# AP2M1 (AP-2 complex subunit mu) in Homo sapiens (entries 1 to 283 of 1132)

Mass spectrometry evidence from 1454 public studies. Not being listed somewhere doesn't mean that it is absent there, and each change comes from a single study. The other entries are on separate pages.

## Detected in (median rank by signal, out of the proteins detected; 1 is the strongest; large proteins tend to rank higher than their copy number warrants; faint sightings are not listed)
• Purkinje cells  #75 of 3400 (1 study)
• temporal cortex  #120 of 4800 (2 studies, 95 to 140)
• CA1 region of hippocampus  #140 of 5300 (1 study)
• perirhinal cortex  #150 of 4900 (1 study)
• entorhinal cortex  #160 of 4800 (1 study)
• middle temporal gyrus  #130 of 3200 (1 study)
• CHME3 cells  #150 of 3800 (1 study)
• premotor cortex  #160 of 3700 (1 study)
• cerebral cortex  #200 of 5500 (5 studies, 73 to 240)
• sensorimotor cortex  #150 of 3200 (1 study)
• prefrontal cortex  #120 of 1600 (3 studies, 100 to 170)
• hippocampus  #210 of 4100 (4 studies, 160 to 360)
• iPSC-derived endothelial cells  #280 of 6700 (1 study)
• iPSC-derived astrocytes (Homo sapiens with JC polyomavirus)  #310 of 7600 (1 study)
• tumor pericytes  #280 of 5600 (1 study)
• IMR-90 cells  #330 of 7500 (1 study)
• THP-1 macrophages (Homo sapiens with Vaccinia virus)  #330 of 7200 (1 study)
• cervical squamous cell carcinoma cells  #310 of 6300 (1 study)
• bone marrow-derived mesenchymal stromal cells  #110 of 650 (1 study)
• cerebellum  #260 of 3700 (5 studies, 110 to 580)
• osteoblasts  #370 of 7100 (1 study)
• bone marrow reticulocytes  #190 of 1700 (1 study)
• pericytes  #380 of 6500 (1 study)
• limbal epithelial stem cells  #310 of 4100 (1 study)
• meninges  #250 of 2800 (2 studies, 220 to 280)
• TIG-3 cells  #400 of 6700 (1 study)
• pleura  #370 of 5500 (1 study)
• frontal cortex  #300 of 3500 (6 studies, 160 to 420)
• brainstem  #320 of 4000 (1 study)
• HFFF-TERT fibroblasts (Homo sapiens with Human betaherpesvirus 5)  #420 of 7000 (2 studies, 350 to 500)
• mesangial cells  #420 of 6800 (1 study)
• cancer-associated fibroblasts  #420 of 6700 (2 studies, 350 to 490)
• proximal tubular epithelial cells  #410 of 6400 (1 study)
• embryoid bodies  #440 of 7200 (1 study)
• amygdala  #220 of 1700 (1 study)
• fibroblasts  #400 of 5700 (6 studies, 220 to 590)
• kidney tubular epithelial cells  #510 of 9200 (1 study)
• articular chondrocytes  #460 of 7200 (1 study)
• BLM cells  #490 of 7700 (1 study)
• skull bone marrow  #370 of 4300 (1 study)
• SK-MEL-147 cells  #500 of 8000 (1 study)
• synovial membrane  #470 of 7000 (1 study)
• blood  #330 of 3400 (1 study)
• induced neurons  #440 of 5900 (5 studies, 270 to 760)
• aortic smooth muscle cells  #420 of 5300 (1 study)
• pheochromocytoma cells  #350 of 3600 (1 study)
• temporal lobe  #360 of 3800 (1 study)
• astrocytes (Homo sapiens with Human immunodeficiency virus 1 with Severe acute respiratory syndrome coronavirus 2)  #440 of 5600 (1 study)
• cardiac endothelial cells  #550 of 8400 (1 study)
• craniopharyngioma  #360 of 3600 (1 study)
• WI-38 cells  #300 of 2500 (1 study)
• occipital cortex  #370 of 3800 (1 study)
• liver sinusoidal endothelial cells  #500 of 6800 (1 study)
• brain  #420 of 4700 (5 studies, 230 to 560)
• vertebra bone marrow  #460 of 5400 (1 study)
• skull  #400 of 4200 (2 studies, 280 to 520)
• pelvis  #460 of 5400 (1 study)
• pancreatic stroma  #280 of 2000 (1 study)
• cultured adipocytes  #490 of 6000 (1 study)
• astrocytes (Homo sapiens with Severe acute respiratory syndrome coronavirus 2)  #470 of 5600 (1 study)
• liver endothelial cells  #590 of 8400 (1 study)
• bone marrow mesenchymal stromal cells  #440 of 4800 (2 studies, 310 to 580)
• iPSC-derived microglia  #450 of 4800 (4 studies, 330 to 680)
• Calu-3 cells  #560 of 7400 (2 studies, 420 to 690)
• ARPE-19 cells  #520 of 6600 (2 studies, 460 to 590)
• blood outgrowth endothelial cells  #590 of 8300 (1 study)
• kidney endothelial cells  #600 of 8500 (1 study)
• olfactory mucosa  #380 of 3300 (1 study)
• valve interstitial cells  #570 of 7600 (1 study)
• lung endothelial cells  #610 of 8500 (1 study)
• parietal cortex  #400 of 3700 (1 study)
• GSC456 glioblastoma stem cells  #560 of 7000 (1 study)
• hepatic stellate cells  #540 of 6400 (1 study)
• intermediate monocytes  #430 of 4100 (1 study)
• OKF6/TERT1 cells  #440 of 4100 (1 study)
• iPSC-derived neural cells  #620 of 8300 (1 study)
• NCI-H929 cells  #630 of 8500 (1 study)
• differentiated neurons  #390 of 3200 (1 study)
• foreskin fibroblasts  #380 of 3000 (3 studies, 260 to 780)
• pelvis bone marrow  #520 of 5500 (1 study)
• LNCaP AI cells  #570 of 6700 (1 study)
• dorsolateral prefrontal cortex  #370 of 2800 (1 study)
• synovial fibroblasts  #540 of 6000 (1 study)
• dermal fibroblasts  #490 of 5000 (9 studies, middle half 440 to 670)
• HFFF2 cells  #570 of 6700 (1 study)
• cortical organoids  #490 of 4900 (4 studies, 250 to 800)
• fibroblasts (Homo sapiens with human cytomegalovirus)  #570 of 6600 (1 study)
• DAOY cells  #540 of 5900 (2 studies, 510 to 570)
• HFFF-TERT fibroblasts  #590 of 6900 (2 studies, 340 to 830)
• 293T cells (Homo sapiens with Severe acute respiratory syndrome coronavirus 2)  #620 of 7600 (1 study)
• BJ fibroblasts  #360 of 2500 (1 study)
• BJ-5ta cells  #580 of 6400 (1 study)
• dentate gyrus  #500 of 4900 (1 study)
• iPSC-derived astrocytes  #600 of 6800 (4 studies, 240 to 800)
• white matter  #320 of 2000 (6 studies, 140 to 600)
• endothelial colony forming cells  #660 of 8300 (1 study)
• chorionic villi  #250 of 1100 (2 studies, 160 to 340)
• brain endothelial cells  #680 of 8500 (1 study)
• SF188 cells  #390 of 2800 (1 study)
• MEL202 R625G-DEG cells  #660 of 7900 (1 study)
• ovarian clear cell carcinoma cells  #580 of 6100 (1 study)
• motor cortex  #410 of 3000 (1 study)
• HFFF-TERT fibroblasts (Homo sapiens with Vaccinia virus)  #620 of 6900 (2 studies, 390 to 840)
• trophectoderm-like cells  #690 of 8600 (1 study)
• N/TERT-1 keratinocytes  #620 of 6900 (1 study)
• fibroblasts (Homo sapiens with Murine respirovirus)  #640 of 7300 (1 study)
• 1321N1 cells  #790 of 11000 (1 study)
• MCF7 and T47D cells  #650 of 7400 (1 study)
• Hs 578T cells  #570 of 5600 (2 studies, 450 to 690)
• cardiac microtissue  #440 of 3300 (1 study)
• metastatic pancreatic ductal adenocarcinoma tumor  #640 of 7000 (1 study)
• HFFF-TERT fibroblasts (Homo sapiens with human cytomegalovirus)  #590 of 5800 (1 study)
• renal proximal tubular epithelial cells  #680 of 7500 (1 study)
• cardiac fibroblasts  #450 of 3200 (2 studies, 280 to 610)
• renal proximal tubular epithelial cells (Homo sapiens with BK polyomavirus)  #680 of 7500 (1 study)
• pericytes (Homo sapiens with Human immunodeficiency virus 1 with Severe acute respiratory syndrome coronavirus 2)  #640 of 6500 (1 study)
• TEX cells  #650 of 6800 (1 study)
• astrocytes  #500 of 4000 (3 studies, 320 to 510)
• HUVEC  #620 of 6000 (7 studies, 300 to 1100)
• Calu-3 cells (Homo sapiens with Severe acute respiratory syndrome coronavirus 2)  #690 of 7400 (4 studies, 440 to 790)
• iPSC-derived cardioids  #550 of 4600 (1 study)
• neuroepithelial stem cells  #460 of 3200 (1 study)
• olfactory bulb  #450 of 3000 (2 studies, 170 to 730)
• medulloblastoma tumor  #740 of 8300 (1 study)
• Huh7 cells (Homo sapiens with SARS coronavirus)  #660 of 6500 (1 study)
• cholangiocytes  #720 of 7500 (1 study)
• HFE145 cells  #410 of 2400 (1 study)
• aortic endothelial cells  #660 of 6100 (2 studies, 610 to 700)
• SNU-423 cells  #680 of 6600 (1 study)
• thoracic aorta  #690 of 6800 (1 study)
• SiHa cells (Homo sapiens with Human papillomavirus type 16)  #530 of 3900 (1 study)
• iPSC-derived midbrain dopaminergic neurons  #700 of 6800 (2 studies, 530 to 870)
• meibomian gland carcinoma cells  #520 of 3800 (1 study)
• AC16 cells  #680 of 6500 (2 studies, 530 to 840)
• adipocytes  #520 of 3700 (2 studies, 500 to 540)
• iPSC-derived cortical neurons  #640 of 5500 (2 studies, 370 to 900)
• skin fibroblasts  #540 of 3900 (10 studies, middle half 390 to 1000)
• KM12L4a cells  #650 of 5600 (1 study)
• pluripotent stem cells  #660 of 5600 (1 study)
• gingival fibroblasts (Homo sapiens with Human alphaherpesvirus 1)  #630 of 5200 (1 study)
• U-87 MG cells  #630 of 5200 (4 studies, 130 to 1300)
• microglia  #750 of 7200 (1 study)
• low-grade serous ovarian carcinoma cell lines  #650 of 5500 (1 study)
• reticulocytes  #300 of 1200 (1 study)
• coronary artery smooth muscle cells  #540 of 3700 (2 studies, 280 to 800)
• skin tumor  #710 of 6500 (1 study)
• bladder cancer cell lines  #620 of 4900 (1 study)
• iPSC-derived neuronal cells  #780 of 7600 (1 study)
• placental villi  #510 of 3200 (1 study)
• A549-hACE2 cells  #730 of 6700 (1 study)
• MDA-MB-231-LM2 cells  #670 of 5600 (1 study)
• myospheres  #450 of 2500 (1 study)
• SK-MEL-239 cells  #620 of 4700 (1 study)
• SNU-387 cells  #720 of 6300 (2 studies, 610 to 820)
• pericytes (Homo sapiens with Severe acute respiratory syndrome coronavirus 2)  #730 of 6500 (1 study)
• internal thoracic artery endothelial cells  #500 of 3000 (1 study)
• adrenal gland  #720 of 6300 (3 studies, 380 to 1000)
• fibroblasts (Homo sapiens with Human betaherpesvirus 5)  #750 of 6900 (1 study)
• neural stem cells  #830 of 8400 (2 studies, 750 to 920)
• placental villi (Homo sapiens with Zika virus)  #520 of 3200 (1 study)
• pancreatic cancer cells  #720 of 6300 (3 studies, 670 to 1400)
• tumor  #720 of 6200 (1 study)
• endothelial cells  #470 of 2700 (2 studies, 420 to 530)
• differentiated neural progenitor cells  #710 of 5900 (1 study)
• gastric tumor stroma  #360 of 1500 (1 study)
• bone marrow mesenchymal stem cells  #590 of 4000 (3 studies, 500 to 920)
• bile duct  #630 of 4600 (1 study)
• liver spheroids  #720 of 5900 (1 study)
• AGS cells  #680 of 5300 (3 studies, 650 to 880)
• LS180 cells  #970 of 11000 (1 study)
• PC-3 cells  #710 of 5800 (10 studies, middle half 490 to 790)
• bone marrow stromal stem cells  #570 of 3700 (1 study)
• retina  #600 of 4100 (2 studies, 290 to 920)
• A549-hACE2 cells (Homo sapiens with Severe acute respiratory syndrome coronavirus 2)  #770 of 6700 (1 study)
• dermal microvascular endothelial cells  #770 of 6700 (2 studies, 630 to 920)
• umbilical vein endothelial cells  #700 of 5400 (5 studies, 61 to 1600)
• iPSC-derived macrophages  #640 of 4500 (4 studies, 500 to 840)
• placenta barrier model  #800 of 7000 (1 study)
• luminal progenitor cells  #730 of 5800 (1 study)
• iPSC-derived dopaminergic neurons  #900 of 8800 (1 study)
• SW1990 cells  #810 of 7000 (1 study)
• mature monocyte-derived dendritic cells (Homo sapiens with human herpesvirus 1)  #600 of 3800 (1 study)
• melanoma  #830 of 7300 (3 studies, 610 to 940)
• intestinal organoid monolayers (Homo sapiens with microbial community)  #770 of 6300 (1 study)
• vertebra  #740 of 5700 (1 study)
• hTERT RPE-1 cells  #830 of 7100 (3 studies, 610 to 910)
• hESC-derived organoids  #830 of 7200 (1 study)
• A673 cells  #760 of 5900 (2 studies, 740 to 770)
• JJN-3 cells  #910 of 8400 (1 study)
• endometrial organoids  #320 of 1100 (1 study)
• glioblastoma stem cells  #540 of 2900 (2 studies, 420 to 650)
• T-ALL cells  #860 of 7500 (1 study)
• HFF-1 cells (Homo sapiens with Human betaherpesvirus 5)  #710 of 5100 (1 study)
• exocrine pancreas parenchyma  #500 of 2500 (1 study)
• Ewing sarcoma cells  #860 of 7300 (1 study)
• ovarian carcinoma  #670 of 4400 (1 study)
• A549 cells (Homo sapiens with Influenza A virus)  #850 of 7100 (4 studies, 780 to 1400)
• A431 cells  #790 of 6200 (4 studies, 530 to 1200)
• skeletal muscle myotubes  #590 of 3400 (2 studies, 400 to 780)
• iPSC-derived neurons  #830 of 6800 (6 studies, 360 to 1600)
• SaOS-2 cells  #850 of 7000 (1 study)
• U1 cells (Homo sapiens with Human immunodeficiency virus 1)  #820 of 6400 (1 study)
• kidney tubules  #720 of 5000 (1 study)
• high-grade glioma  #600 of 3500 (2 studies, 450 to 750)
• urinary bladder  #570 of 3100 (2 studies, 120 to 1000)
• kidney cortex  #700 of 4600 (2 studies, 540 to 860)
• sonicate fluid  #540 of 2700 (1 study)
• ovarian tumor  #880 of 7300 (3 studies, 880 to 1000)
• HFFF2 cells (Homo sapiens with Human betaherpesvirus 5)  #850 of 6800 (1 study)
• cerebral organoids  #810 of 6100 (7 studies, 330 to 1200)
• NCI-H660 cells  #1000 of 9500 (1 study)
• mature monocyte-derived dendritic cells  #640 of 3800 (1 study)
• temporal artery  #680 of 4200 (1 study)
• embryo  #360 of 1200 (1 study)
• monocyte-derived mature dendritic cells  #650 of 3900 (1 study)
• NCI-H292 cells  #810 of 6000 (1 study)
• THP-1 macrophages  #740 of 4800 (8 studies, middle half 670 to 840)
• H9 embryonic stem cells  #720 of 4600 (1 study)
• monocytes (Homo sapiens with Zika virus)  #570 of 2800 (1 study)
• SK-MEL-28 cells  #890 of 7000 (2 studies, 870 to 900)
• 3D bone model  #620 of 3300 (1 study)
• SKOV3-IP1 cells  #850 of 6300 (1 study)
• LPS141 cells  #880 of 6600 (1 study)
• embryonic stem cells  #910 of 7100 (6 studies, 610 to 1200)
• A-498 cells  #790 of 5300 (2 studies, 610 to 970)
• A2780 cells  #920 of 7300 (3 studies, 870 to 1200)
• pancreatic neuroendocrine neoplasm  #900 of 7000 (1 study)
• HPNE cells  #760 of 4900 (1 study)
• glioma stem cells  #920 of 7000 (3 studies, 340 to 980)
• OPM-2 cells  #980 of 8100 (1 study)
• A549 cells  #860 of 6200 (29 studies, middle half 790 to 1300)
• NCI-H1975 cells  #810 of 5500 (2 studies, 590 to 1000)
• BT-474 cells  #840 of 5800 (4 studies, 580 to 1300)
• HMC3 cells  #990 of 8100 (2 studies, 970 to 1000)
• HFF-1 cells  #750 of 4700 (4 studies, 630 to 980)
• PSN1 cells  #1000 of 8900 (1 study)
• medulloblastoma  #970 of 7700 (2 studies, 720 to 1200)
• Hep3B2.1-7 cells  #900 of 6600 (1 study)
• neural progenitor cells  #760 of 4700 (4 studies, 570 to 1300)
• brain microvascular endothelial cells  #770 of 4900 (5 studies, 630 to 1600)
• D283 Med cells  #1100 of 9600 (1 study)
• BEAS-2B cells  #800 of 5100 (2 studies, 710 to 880)
• brain organoids (Homo sapiens with Oropouche virus)  #810 of 5200 (1 study)
• SUM159PT cells  #840 of 5600 (5 studies, 380 to 1400)
• urothelial cells  #970 of 7500 (1 study)
• glomeruli  #690 of 3800 (2 studies, 690 to 700)
• BT-549 cells  #860 of 5900 (4 studies, 750 to 960)
• bone marrow stromal cells  #600 of 2800 (2 studies, 400 to 800)
• mesenchymal stem cells  #780 of 4800 (4 studies, 550 to 830)
• NCI-H2030 cells  #840 of 5600 (2 studies, 800 to 890)
• NB1 cells  #1000 of 8300 (2 studies, 570 to 1500)
• MIA PaCa-2 cells  #810 of 5200 (12 studies, middle half 730 to 1000)
• cartilage chondrocytes  #630 of 3100 (1 study)
• iPSC-derived retinal pigment epithelium  #990 of 7600 (1 study)
• monocyte-derived dendritic cells  #520 of 2100 (1 study)
• midbrain organoids  #750 of 4400 (2 studies, 630 to 870)
• urothelial cells (Homo sapiens with BK polyomavirus)  #990 of 7500 (1 study)
• brain parenchyma  #270 of 570 (1 study)
• kidney  #720 of 3900 (5 studies, 170 to 850)
• retinal pigment epithelium  #960 of 7100 (1 study)
• KURAMOCHI cells  #820 of 5100 (1 study)
• osteosarcoma cells  #970 of 7100 (1 study)
• choroid plexus organoids  #910 of 6300 (1 study)
• MDA-MB-435 cells  #520 of 2000 (1 study)
• podocytes  #600 of 2700 (2 studies, 440 to 750)
• LP-1 cells  #1000 of 8100 (1 study)
• gastric tumor tissue immune cells  #470 of 1600 (1 study)
• Panc 10.05 cells  #860 of 5500 (1 study)
• HEK293T cells (Homo sapiens with Severe acute respiratory syndrome coronavirus 2)  #840 of 5200 (1 study)
• substantia nigra  #660 of 3200 (4 studies, 380 to 930)
• SCC13 cells  #770 of 4400 (1 study)
• CD4+ CAR-T cells  #840 of 5100 (1 study)
• U251 cells  #860 of 5400 (3 studies, 860 to 1000)
• sputum  #500 of 1800 (1 study)
• iPSC-derived midbrain progenitor cells  #960 of 6700 (1 study)
• A549 cells (Homo sapiens with Human adenovirus C serotype 5)  #890 of 5600 (1 study)
• Merkel cell carcinoma xenograft tumor (Homo sapiens with Mus musculus)  #1200 of 11000 (1 study)
• monocyte-derived mature dendritic cells (Homo sapiens with Human alphaherpesvirus 1)  #740 of 3900 (1 study)
• MV4-11 cells  #970 of 6700 (5 studies, 680 to 1200)
• C-28/I2 cells  #740 of 3800 (1 study)
• LGG275 astrocytoma cells  #870 of 5300 (1 study)
• GAMG cells  #1000 of 7000 (2 studies, 870 to 1100)
• monocyte-derived macrophages  #790 of 4300 (9 studies, middle half 700 to 790)